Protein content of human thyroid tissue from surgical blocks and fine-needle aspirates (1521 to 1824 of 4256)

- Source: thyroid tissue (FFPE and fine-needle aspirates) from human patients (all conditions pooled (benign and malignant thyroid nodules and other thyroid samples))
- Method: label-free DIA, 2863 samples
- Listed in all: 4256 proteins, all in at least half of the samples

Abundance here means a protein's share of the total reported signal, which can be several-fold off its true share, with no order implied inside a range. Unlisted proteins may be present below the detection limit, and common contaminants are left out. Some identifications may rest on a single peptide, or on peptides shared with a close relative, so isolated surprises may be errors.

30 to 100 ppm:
- ABHD16A
- ACADSB
- ACAT2
- ACIN1
- ACOT13
- ACP2
- ACTBL2
- ACTL6A
- ADH1B
- ADSS2
- AGA
- AHSA1
- AKAP12
- ALDH1B1
- ALDOC
- ANK1
- ANK3
- ANKFY1
- ANP32E
- ANXA9
- AP2A2
- APOC3
- APOO
- APPL1
- ARFGAP2
- ARL1
- ARSA
- ATM
- ATP13A1
- ATP5MK
- ATP6V0A1
- ATP6V1F
- ATP6V1H
- BACC1
- BZW1
- C11orf54
- C8A
- CAPRIN1
- CAST
- CBX3
- CCDC124
- CCS
- CDC37
- CDC42
- CDK5RAP3
- CDV3
- CFI
- CHP1
- CLIC2
- CLINT1
- CMBL
- CNN2
- COL5A1
- COLGALT1
- COMP
- COPS2
- COPS3
- COPS6
- COX6A1
- CPSF7
- CPT1A
- CPT2
- CSK
- CSTF2
- CTBP2
- CTSS
- CYB5A
- DAG1
- DBT
- DCTN4
- DDX19A
- DDX23
- DDX42
- DGLUCY
- DHRS4
- DNAJB11
- DNAJC3
- DR1
- DTYMK
- DYSF
- ECM1
- EEF1E1
- EFEMP2
- EIF2S2
- EIF3H
- EMC1
- ENO3
- EPM2AIP1
- ESYT2
- F11R
- FAF2
- FAHD2A
- FAM3C
- FERMT3
- FKBP10
- FLII
- FMC1
- G3BP2
- GALE
- GALK1
- GALNT2
- GBA1
- GHDC
- GLUL
- GMPS
- GNA13
- GPX4
- GSDMD
- GSPT1
- H2BC1
- H6PD
- HCFC1
- HDHD2
- HPCAL1
- HSP90AB4P
- HSPH1
- HTRA1
- HUWE1
- IDH3B
- IDH3G
- IGF2R
- IGFBP5
- IGHG3
- IGHV4-34
- IKBIP
- IPO9
- IST1
- ITIH5
- ITPR3
- LAMTOR5
- LETM1
- LIMCH1
- LMO7
- LRBA
- LRG1
- LRPAP1
- LXN
- LYPLA1
- M6PR
- MAP1B
- MAP2K2
- MGAT1
- MRPL19
- MRPL38
- MRPS2
- MSI2
- MTA2
- MXRA5
- MYO6
- MZB1
- NAPRT
- NASP
- NAXD
- NCKAP1
- NDUFA12
- NDUFA2
- NDUFA5
- NDUFA9
- NDUFB1
- NDUFB9
- NDUFS7
- NECAP2
- NECTIN2
- NES
- NFIB
- NHLRC2
- NIPSNAP3A
- NKX2-1
- NPTN
- NT5C
- NTPCR
- NUDC
- NUDCD1
- NUDT5
- OAT
- PAICS
- PARVA
- PAXX
- PCBD2
- PCNA
- PCOLCE
- PCYT1A
- PDXDC1
- PECAM1
- PEF1
- PFAS
- PFDN1
- PHPT1
- PI4KA
- PIN1
- PIP4K2C
- PLOD2
- PLOD3
- PLP2
- PLVAP
- PLXNB2
- PMVK
- PNPT1
- PODXL
- POLR2B
- POTEKP
- PPCS
- PPFIBP1
- PPM1F
- PPME1
- PPT1
- PRCP
- PREP
- PRPF31
- PRPF6
- PSMD7
- PSME3
- PSMF1
- PTPN23
- PTPN6
- PYCR3
- RAB32
- RAD23A
- RAD50
- RAP1B
- RAP2B
- RBM12
- RBM25
- RBM4
- RCN3
- RDX
- RECQL
- RELA
- RHOT1
- ROCK2
- RPA2
- RPA3
- RPL37A
- RPS6KA3
- RRAGC
- RRM2B
- RRP12
- RSL1D1
- SAA4
- SAE1
- SAFB
- SAFB2
- SARS2
- SCP2
- SEC11A
- SEC23IP
- SEC24D
- SEL1L
- SEPHS1
- SERBP1
- SERPINB9
- SH3GL1
- SHMT1
- SLTM
- SMAD2
- SNW1
- SNX18
- SORT1
- SPAG9
- SPARC
- SPR
- SPRYD4
- SRM
- SRSF10
- STAB1
- SUN1
- SUN2
- SYNE2
- SYNJ2BP
- TAX1BP3
- TGFB1I1
- THSD4
- TIMM13
- TIMM8A
- TJP2
- TK2
- TLN2
- TM9SF4
- TMED1
- TMEM256
- TMEM33
- TOM1
- TOM1L2
- TOP2B
- TPR
- TRIM25
- TWF2
- TXNDC12
- UBA2
- UBA3
- UBXN6
- UFD1
- UNC45A
- USP7
- USP9X
- VAMP2
- VAMP8
- VAPB
- VPS13C
- VTA1
- WDR18
- XPNPEP1
- ZC3HAV1
- ZNF775